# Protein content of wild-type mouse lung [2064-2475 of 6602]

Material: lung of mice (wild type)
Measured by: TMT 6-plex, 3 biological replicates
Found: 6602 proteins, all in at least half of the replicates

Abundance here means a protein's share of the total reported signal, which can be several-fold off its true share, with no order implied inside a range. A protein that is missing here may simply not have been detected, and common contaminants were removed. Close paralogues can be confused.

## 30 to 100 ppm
Iron-sulfur clusters transporter ABCB7, mitochondrial (Abcb7)
ATP-binding cassette sub-family D member 1 (Abcd1)
Lysophosphatidylserine lipase ABHD12 (Abhd12)
Acyl-coenzyme A thioesterase 13 (Acot13)
Peroxisomal acyl-coenzyme A oxidase 3 (Acox3)
Actin-related protein 10 (Actr10)
Adenylate cyclase type 4 (Adcy4)
1-acyl-sn-glycerol-3-phosphate acyltransferase alpha (Agpat1)
Protein ELYS (Ahctf1)
Aminoacyl tRNA synthase complex-interacting multifunctional protein 2 (Aimp2)
A-kinase anchor protein 8 (Akap8)
A-kinase anchor protein 9 (Akap9)
Aldose reductase-related protein 2 (Akr1b8)
1,5-anhydro-D-fructose reductase (Akr1e2)
RAC-alpha serine/threonine-protein kinase (Akt1)
Delta-1-pyrroline-5-carboxylate synthase (Aldh18a1)
Aldehyde dehydrogenase X, mitochondrial (Aldh1b1)
Polyunsaturated fatty acid 5-lipoxygenase (Alox5)
AMP deaminase 3 (Ampd3)
Amphiphysin (Amph)
Anaphase-promoting complex subunit 1 (Anapc1)
Anaphase-promoting complex subunit 2 (Anapc2)
Anaphase-promoting complex subunit 5 (Anapc5)
Ankyrin repeat domain-containing protein 17 (Ankrd17)
Ankyrin repeat and SAM domain-containing protein 1A (Anks1a)
Methylthioribulose-1-phosphate dehydratase (Apip)
Brefeldin A-inhibited guanine nucleotide-exchange protein 1 (Arfgef1)
Rho GTPase-activating protein 29 (Arhgap29)
Rho GTPase-activating protein 35 (Arhgap35)
Rho GTPase-activating protein 5 (Arhgap5)
ADP-ribosylation factor-like protein 15 (Arl15)
ADP-ribosylation factor-like protein 8B (Arl8b)
Armadillo repeat-containing protein 10 (Armc10)
Tether containing UBX domain for GLUT4 (Aspscr1)
Outer mitochondrial transmembrane helix translocase (Atad1)
ATPase family AAA domain-containing protein 3A (Atad3a)
Polyamine-transporting ATPase 13A3 (Atp13a3)
V-type proton ATPase 116 kDa subunit a 1 (Atp6v0a1)
UPF0696 protein C11orf68 homolog (Bles03)
Biogenesis of lysosome-related organelles complex 1 subunit 4 (Bloc1s4)
Bone morphogenetic protein receptor type-2 (Bmpr2)
Transcription factor BTF3 (Btf3)
Carbonic anhydrase 1 (Ca1)
Carbonic anhydrase-related protein (Ca8)
Calcium-binding protein 39-like (Cab39l)
Calcyclin-binding protein (Cacybp)
Caspase-7 (Casp7)
Calsequestrin-2 (Casq2)
Coiled-coil and C2 domain-containing protein 1B (Cc2d1b)
Coiled-coil domain-containing protein 22 (Ccdc22)
Coiled-coil domain-containing protein 6 (Ccdc6)
OX-2 membrane glycoprotein (Cd200)
CD9 antigen (Cd9)
Parafibromin (Cdc73)
Cyclin-dependent kinase 11B (Cdk11b)
Choline/ethanolaminephosphotransferase 1 (Cept1)
Ceramide synthase 2 (Cers2)
Cilia- and flagella-associated protein 20 (Cfap20)
CGG triplet repeat-binding protein 1 (Cggbp1)
Calcium homeostasis endoplasmic reticulum protein (Cherp)
Choline/ethanolamine kinase (Chkb)
Charged multivesicular body protein 2a (Chmp2a)
Charged multivesicular body protein 4b (Chmp4b)
Calcineurin B homologous protein 1 (Chp1)
Cold-inducible RNA-binding protein (Cirbp)
CDGSH iron-sulfur domain-containing protein 1 (Cisd1)
Creatine kinase S-type, mitochondrial (Ckmt2)
Clusterin (Clu)
Cap-specific mRNA (nucleoside-2'-O-)-methyltransferase 1 (Cmtr1)
Protein canopy homolog 4 (Cnpy4)
Bifunctional coenzyme A synthase (Coasy)
Conserved oligomeric Golgi complex subunit 7 (Cog7)
Collagen alpha-2(I) chain (Col1a2)
Collagen alpha-5(VI) chain (Col6a5)
COMM domain-containing protein 2 (Commd2)
COMM domain-containing protein 3 (Commd3)
Ubiquinone biosynthesis protein COQ9, mitochondrial (Coq9)
Cytochrome c oxidase subunit 7C, mitochondrial (Cox7c)
Cleavage and polyadenylation specificity factor subunit 1 (Cpsf1)
Cleavage and polyadenylation specificity factor subunit 7 (Cpsf7)
Protein disulfide isomerase Creld1 (Creld1)
Protein disulfide isomerase Creld2 (Creld2)
Cytokine receptor-like factor 3 (Crlf3)
Casein kinase II subunit alpha' (Csnk2a2)
Casein kinase II subunit beta (Csnk2b)
Cysteine and glycine-rich protein 3 (Csrp3)
Cathepsin G (Ctsg)
Cytochrome b-245 chaperone 1 (Cybc1)
CXXC motif containing zinc binding protein (Czib)
DDB1- and CUL4-associated factor 7 (Dcaf7)
DCN1-like protein 1 (Dcun1d1)
DENN domain-containing protein 4C (Dennd4c)
7-dehydrocholesterol reductase (Dhcr7)
Trans-1,2-dihydrobenzene-1,2-diol dehydrogenase (Dhdh)
Dehydrogenase/reductase SDR family member 4 (Dhrs4)
Disco-interacting protein 2 homolog A (Dip2a)
DIS3-like exonuclease 2 (Dis3l2)
Desmoplakin (Dsp)
Dystrobrevin alpha (Dtna)
Dual specificity protein phosphatase 3 (Dusp3)
Dynein light chain 1, cytoplasmic (Dynll1)
Enoyl-CoA delta isomerase 2 (Eci2)
Elongation factor-like GTPase 1 (Efl1)
Ephrin-B2 (Efnb2)
Epidermal growth factor receptor (Egfr)
Eukaryotic translation initiation factor 1A, X-chromosomal (Eif1ax)
Translation initiation factor eIF2B subunit delta (Eif2b4)
Translation initiation factor eIF2B subunit epsilon (Eif2b5)
Engulfment and cell motility protein 2 (Elmo2)
Elongator complex protein 2 (Elp2)
Embigin (Emb)
ER membrane protein complex subunit 2 (Emc2)
Endoplasmic reticulum membrane protein complex subunit 7 (Emc7)
Endonuclease domain-containing 1 protein (Endod1)
Ectonucleoside triphosphate diphosphohydrolase 2 (Entpd2)
EGF domain-specific O-linked N-acetylglucosamine transferase (Eogt)
Epsin-1 (Epn1)
Epiplakin (Eppk1)
Endoplasmic reticulum-Golgi intermediate compartment protein 3 (Ergic3)
Endoplasmic reticulum metallopeptidase 1 (Ermp1)
Exocyst complex component 3-like protein 4 (Exoc3l4)
Exocyst complex component 7 (Exoc7)
Fatty-acid amide hydrolase 1 (Faah)
FAS-associated factor 1 (Faf1)
Protein FAM91A1 (Fam91a1)
F-box only protein 6 (Fbxo6)
IgG receptor FcRn large subunit p51 (Fcgrt)
Ferrochelatase, mitochondrial (Fech)
Filamin A-interacting protein 1-like (Filip1l)
Peptidyl-prolyl cis-trans isomerase FKBP9 (Fkbp9)
Forkhead box protein F1 (Foxf1)
RNA-binding protein FXR1 (Fxr1)
GRB2-associated-binding protein 1 (Gab1)
Gamma-aminobutyric acid receptor-associated protein (Gabarap)
UDP-glucose 4-epimerase (Gale)
Guanylate-binding protein 3 (Gbp3)
GRIP and coiled-coil domain-containing protein 2 (Gcc2)
Elongation factor G, mitochondrial (Gfm1)
GDP-L-fucose synthase (Gfus)
ADP-ribosylation factor-binding protein GGA1 (Gga1)
Geranylgeranyl pyrophosphate synthase (Ggps1)
PDZ domain-containing protein GIPC2 (Gipc2)
Glutaredoxin-1 (Glrx)
GDP-mannose 4,6 dehydratase (Gmds)
Mannose-1-phosphate guanylyltransferase regulatory subunit alpha (Gmppa)
Guanine nucleotide-binding protein-like 1 (Gnl1)
Glucosamine-6-phosphate deaminase 2 (Gnpda2)
Golgin subfamily A member 5 (Golga5)
Golgi integral membrane protein 4 (Golim4)
Protein GOLM2 (Golm2)
Beta-adrenergic receptor kinase 1 (Grk2)
G protein-coupled receptor kinase 5 (Grk5)
GTP-binding protein 4 (Gtpbp4)
Glycogen [starch] synthase, muscle (Gys1)
Hepatoma-derived growth factor-related protein 3 (Hdgfl3)
E3 ubiquitin-protein ligase HECTD1 (Hectd1)
Probable E3 ubiquitin-protein ligase HERC4 (Herc4)
Beta-hexosaminidase subunit alpha (Hexa)
Protein HEXIM1 (Hexim1)
Adenosine 5'-monophosphoramidase HINT2 (Hint2)
Porphobilinogen deaminase (Hmbs)
Histidine-rich glycoprotein (Hrg)
(3R)-3-hydroxyacyl-CoA dehydrogenase (Hsd17b8)
Inactive hydroxysteroid dehydrogenase-like protein 1 (Hsdl1)
Heat shock 70 kDa protein 12A (Hspa12a)
17S U2 SnRNP complex component HTATSF1 (Htatsf1)
Insulin-like growth factor 1 receptor (Igf1r)
Insulin-like growth factor 2 mRNA-binding protein 2 (Igf2bp2)
Immunoglobulin heavy constant mu (Ighm)
Inositol polyphosphate 1-phosphatase (Inpp1)
Integrator complex subunit 1 (Ints1)
Integrin alpha-9 (Itga9)
Integrin beta-3 (Itgb3)
Integrin beta-5 (Itgb5)
Integrin beta-6 (Itgb6)
Inter alpha-trypsin inhibitor, heavy chain 4 (Itih4)
Integral membrane protein 2B (Itm2b)
Inosine triphosphate pyrophosphatase (Itpa)
Kinesin-like protein KIF1C (Kif1c)
Kinesin light chain 4 (Klc4)
Endoribonuclease LACTB2 (Lactb2)
Ragulator complex protein LAMTOR2 (Lamtor2)
La-related protein 1 (Larp1)
LIM and senescent cell antigen-like-containing domain protein 2 (Lims2)
Lysosomal acid lipase/cholesteryl ester hydrolase (Lipa)
Hormone-sensitive lipase (Lipe)
Low-density lipoprotein receptor-related protein 2 (Lrp2)
U6 snRNA-associated Sm-like protein LSm4 (Lsm4)
Lymphocyte-specific protein 1 (Lsp1)
Leucine zipper transcription factor-like protein 1 (Lztfl1)
ADP-ribose glycohydrolase MACROD1 (Macrod1)
Membrane-associated guanylate kinase, WW and PDZ domain-containing protein 1 (Magi1)
Dolichyl-diphosphooligosaccharide--protein glycosyltransferase subunit MAGT1 (Magt1)
Protein MAL2 (Mal2)
Lysosomal alpha-mannosidase (Man2b1)
Alpha-mannosidase 2C1 (Man2c1)
Beta-mannosidase (Manba)
Dual specificity mitogen-activated protein kinase kinase 2 (Map2k2)
Dual specificity mitogen-activated protein kinase kinase 3 (Map2k3)
Dual specificity mitogen-activated protein kinase kinase 4 (Map2k4)
Mitogen-activated protein kinase kinase kinase kinase 5 (Map4k5)
MAP kinase-activated protein kinase 2 (Mapkapk2)
Methyl-CpG-binding protein 2 (Mecp2)
Ubiquitin carboxyl-terminal hydrolase MINDY-1 (Mindy1)
Malonyl-CoA decarboxylase, mitochondrial (Mlycd)
MMS19 nucleotide excision repair protein homolog (Mms19)
MOB kinase activator 1A (Mob1a)
MOB kinase activator 2 (Mob2)
Protein MON2 homolog (Mon2)
Motile sperm domain-containing protein 2 (Mospd2)
Mitochondrial pyruvate carrier 2 (Mpc2)
Mannose-6-phosphate isomerase (Mpi)
Phosphatidylinositol-3,5-bisphosphate 3-phosphatase MTMR6 (Mtmr6)
Matrix remodeling-associated protein 8 (Mxra8)
Myosin-binding protein C, cardiac-type (Mybpc3)
Unconventional myosin-Ie (Myo1e)
Unconventional myosin-Vb (Myo5b)
Unconventional myosin-IXb (Myo9b)
N-alpha-acetyltransferase 50 (Naa50)
N-acetyl-D-glucosamine kinase (Nagk)
Neurocalcin-delta (Ncald)
Nuclear cap-binding protein subunit 1 (Ncbp1)
NADH dehydrogenase [ubiquinone] 1 alpha subcomplex subunit 12 (Ndufa12)
NADH dehydrogenase [ubiquinone] 1 alpha subcomplex subunit 2 (Ndufa2)
NADH dehydrogenase [ubiquinone] 1 alpha subcomplex subunit 7 (Ndufa7)
NADH dehydrogenase [ubiquinone] 1 beta subcomplex subunit 1 (Ndufb1)
NADH dehydrogenase [ubiquinone] 1 beta subcomplex subunit 3 (Ndufb3)
NADH dehydrogenase [ubiquinone] 1 beta subcomplex subunit 4 (Ndufb4)
NADH dehydrogenase [ubiquinone] 1 beta subcomplex subunit 5, mitochondrial (Ndufb5)
NADH dehydrogenase [ubiquinone] 1 beta subcomplex subunit 7 (Ndufb7)
Adaptin ear-binding coat-associated protein 2 (Necap2)
Ubiquitin-like protein NEDD8 (Nedd8)
Nidogen-2 (Nid2)
NIF3-like protein 1 (Nif3l1)
Deaminated glutathione amidase (Nit1)
NmrA-like family domain-containing protein 1 (Nmral1)
Nephronectin (Npnt)
Glucocorticoid receptor (Nr3c1)
Nuclear receptor-binding protein 2 (Nrbp2)
Cytosolic purine 5'-nucleotidase (Nt5c2)
Nuclear pore glycoprotein p62 (Nup62)
Opioid growth factor receptor (Ogfr)
Alpha-1-acid glycoprotein 1 (Orm1)
OTU domain-containing protein 7B (Otud7b)
Partitioning defective 3 homolog (Pard3)
PRKC apoptosis WT1 regulator protein (Pawr)
Protein PBDC1 (Pbdc1)
PCI domain-containing protein 2 (Pcid2)
Procollagen C-endopeptidase enhancer 1 (Pcolce)
Choline-phosphate cytidylyltransferase A (Pcyt1a)
Protein RRP5 homolog (Pdcd11)
Phosducin-like protein 3 (Pdcl3)
cGMP-inhibited 3',5'-cyclic phosphodiesterase 3A (Pde3a)
Platelet-derived growth factor receptor alpha (Pdgfra)
Peroxisomal biogenesis factor 19 (Pex19)
Platelet factor 4 (Pf4)
Serine/threonine-protein phosphatase PGAM5, mitochondrial (Pgam5)
Glucose 1,6-bisphosphate synthase (Pgm2l1)
Phosphoacetylglucosamine mutase (Pgm3)
CDP-diacylglycerol--glycerol-3-phosphate 3-phosphatidyltransferase, mitochondrial (Pgs1)
PHD finger-like domain-containing protein 5A (Phf5a)
Phosphatidylinositol 4-phosphate 3-kinase C2 domain-containing subunit alpha (Pik3c2a)
5'-3' exonuclease PLD4 (Pld4)
Pleckstrin (Plek)
Pleckstrin homology domain-containing family O member 2 (Plekho2)
Perilipin-2 (Plin2)
Procollagen-lysine,2-oxoglutarate 5-dioxygenase 1 (Plod1)
Procollagen-lysine,2-oxoglutarate 5-dioxygenase 2 (Plod2)
Pleiotropic regulator 1 (Plrg1)
Plastin-1 (Pls1)
Plexin-A1 (Plxna1)
Mitochondrial-processing peptidase subunit beta (Pmpcb)
Bifunctional polynucleotide phosphatase/kinase (Pnkp)
Pinin (Pnn)
GDP-fucose protein O-fucosyltransferase 2 (Pofut2)
Inorganic pyrophosphatase 2, mitochondrial (Ppa2)
Protein phosphatase methylesterase 1 (Ppme1)
Serine/threonine-protein phosphatase PP1-beta catalytic subunit (Ppp1cb)
Protein phosphatase 1 regulatory subunit 12B (Ppp1r12b)
Protein phosphatase 1 regulatory subunit 14A (Ppp1r14a)
Neurabin-2 (Ppp1r9b)
Serine/threonine-protein phosphatase 2A 56 kDa regulatory subunit epsilon isoform (Ppp2r5e)
Serine/threonine-protein phosphatase 4 regulatory subunit 3A (Ppp4r3a)
Serine/threonine-protein phosphatase 6 regulatory subunit 1 (Ppp6r1)
Lysosomal Pro-X carboxypeptidase (Prcp)
cAMP-dependent protein kinase catalytic subunit beta (Prkacb)
cAMP-dependent protein kinase type II-beta regulatory subunit (Prkar2b)
Protein kinase C alpha type (Prkca)
Protein kinase C iota type (Prkci)
U4/U6 small nuclear ribonucleoprotein Prp3 (Prpf3)
Protein PRRC1 (Prrc1)
Exopolyphosphatase PRUNE1 (Prune1)
Proteasome subunit beta type-9 (Psmb9)
Prostaglandin reductase-3 (Ptgr3)
Focal adhesion kinase 1 (Ptk2)
Tyrosine-protein phosphatase non-receptor type 9 (Ptpn9)
Receptor-type tyrosine-protein phosphatase alpha (Ptpra)
Receptor-type tyrosine-protein phosphatase gamma (Ptprg)
Receptor-type tyrosine-protein phosphatase mu (Ptprm)
Uncharacterized protein FLJ45252 homolog (Q6PIU9)
Ras-related protein Rab-31 (Rab31)
Ras-related protein Rab-5B (Rab5b)
Rab GTPase-binding effector protein 2 (Rabep2)
Geranylgeranyl transferase type-2 subunit alpha (Rabggta)
Ras-related C3 botulinum toxin substrate 1 (Rac1)
Receptor activity-modifying protein 2 (Ramp2)
Ras-related protein Rap-2a (Rap2a)
Ras GTPase-activating protein 3 (Rasa3)
Histone-binding protein RBBP7 (Rbbp7)
RNA-binding protein 14 (Rbm14)
Splicing factor 45 (Rbm17)
Pre-mRNA-splicing factor RBM22 (Rbm22)
Transcription factor p65 (Rela)
Ras and Rab interactor 3 (Rin3)
GTP-binding protein Rit1 (Rit1)
Regulator of microtubule dynamics protein 1 (Rmdn1)
E3 ubiquitin-protein ligase BRE1A (Rnf20)
mRNA cap guanine-N(7) methyltransferase (Rnmt)
Protein XRP2 (Rp2)
Small ribosomal subunit protein uS12 (Rps23)
Rhotekin-2 (Rtkn2)
Protein S100-A16 (S100a16)
Stromal cell-derived factor 2 (Sdf2)
Protein transport protein Sec61 subunit alpha isoform 1 (Sec61a1)
Protein transport protein Sec61 subunit beta (Sec61b)
Translocation protein SEC62 (Sec62)
Serpin B8 (Serpinb8)
Actin-histidine N-methyltransferase (Setd3)
Splicing factor 3A subunit 2 (Sf3a2)
Splicing factor 3B subunit 6 (Sf3b6)
Pulmonary surfactant-associated protein D (Sftpd)
SH3 domain-binding glutamic acid-rich-like protein 3 (Sh3bgrl3)
Serine hydroxymethyltransferase, mitochondrial (Shmt2)
Superkiller complex protein 8 (Skic8)
Sickle tail protein (Skt)
Solute carrier family 12 member 4 (Slc12a4)
Solute carrier family 25 member 35 (Slc25a35)
Schlafen family member 5 (Slfn5)
Mothers against decapentaplegic homolog 4 (Smad4)
SWI/SNF-related matrix-associated actin-dependent regulator of chromatin subfamily A member 2 (Smarca2)
SWI/SNF-related matrix-associated actin-dependent regulator of chromatin subfamily A member 4 (Smarca4)
Vacuolar-sorting protein SNF8 (Snf8)
Small nuclear ribonucleoprotein Sm D1 (Snrpd1)
Small nuclear ribonucleoprotein G (Snrpg)
Sorting nexin-27 (Snx27)
Sp110 nuclear body protein (Sp110)
Serine/arginine repetitive matrix protein 1 (Srrm1)
Serine/arginine-rich splicing factor 10 (Srsf10)
Serine/arginine-rich splicing factor 9 (Srsf9)
Cohesin subunit SA-2 (Stag2)
StAR-related lipid transfer protein 13 (Stard13)
Metalloreductase STEAP3 (Steap3)
Stefin-1 (Stfa1)
Serine/threonine-protein kinase 24 (Stk24)
Serine/threonine-protein kinase 3 (Stk3)
Serine/threonine-protein kinase 38-like (Stk38l)
Serine/threonine-protein kinase 4 (Stk4)
Steryl-sulfatase (Sts)
E3 ubiquitin-protein ligase CHIP (Stub1)
Syntaxin-4 (Stx4)
Sulfotransferase 1A1 (Sult1a1)
SUN domain-containing protein 1 (Sun1)
Symplekin (Sympk)
Synergin gamma (Synrg)
Synaptophysin-like protein 1 (Sypl1)
Tumor-associated calcium signal transducer 2 (Tacstd2)
TBC1 domain family member 13 (Tbc1d13)
Tubulin-specific chaperone E (Tbce)
Transducin beta-like protein 2 (Tbl2)
Treacle protein (Tcof1)
THO complex subunit 2 (Thoc2)
Nucleolysin TIAR (Tial1)
Transmembrane emp24 domain-containing protein 4 (Tmed4)
Transmembrane protein 214 (Tmem214)
Thioredoxin-related transmembrane protein 1 (Tmx1)
Troponin C, slow skeletal and cardiac muscles (Tnnc1)
Transportin-3 (Tnpo3)
TOM1-like protein 2 (Tom1l2)
Tumor protein D52 (Tpd52)
Transformer-2 protein homolog alpha (Tra2a)
Translocating chain-associated membrane protein 1 (Tram1)
Trafficking protein particle complex subunit 13 (Trappc13)
Trafficking protein particle complex subunit 5 (Trappc5)
Thyroid receptor-interacting protein 6 (Trip6)
Tetraspanin-9 (Tspan9)
Terminal uridylyltransferase 7 (Tut7)
Thioredoxin, mitochondrial (Txn2)
Ubiquitin-like modifier-activating enzyme 5 (Uba5)
E3 ubiquitin-protein ligase UBR1 (Ubr1)
Ubiquitin carboxyl-terminal hydrolase isozyme L3 (Uchl3)
Ubiquitin carboxyl-terminal hydrolase isozyme L5 (Uchl5)
Ubiquitin-fold modifier-conjugating enzyme 1 (Ufc1)
Ubiquitin recognition factor in ER-associated degradation protein 1 (Ufd1)
UDP-glucuronosyltransferase 1A6 (Ugt1a6)
Uridine phosphorylase 1 (Upp1)
Ubiquitin carboxyl-terminal hydrolase 39 (Usp39)
Vesicle-associated membrane protein 8 (Vamp8)
Vacuolar protein sorting-associated protein 16 homolog (Vps16)
Vacuolar protein sorting-associated protein 18 homolog (Vps18)
Vacuolar protein sorting-associated protein 33B (Vps33b)
Vacuolar protein sorting-associated protein 4A (Vps4a)
Syndetin (Vps50)
Vesicle transport through interaction with t-SNAREs homolog 1B (Vti1b)
WD repeat-containing protein 11 (Wdr11)
WD repeat-containing protein 5 (Wdr5)
WD repeat-containing protein 91 (Wdr91)
WAP four-disulfide core domain protein 2 (Wfdc2)
Protein wntless homolog (Wls)
Zinc finger CCCH domain-containing protein 14 (Zc3h14)
Zinc finger protein 809 (Zfp809)
NFX1-type zinc finger-containing protein 1 (Znfx1)
Zinc finger Ran-binding domain-containing protein 2 (Zranb2)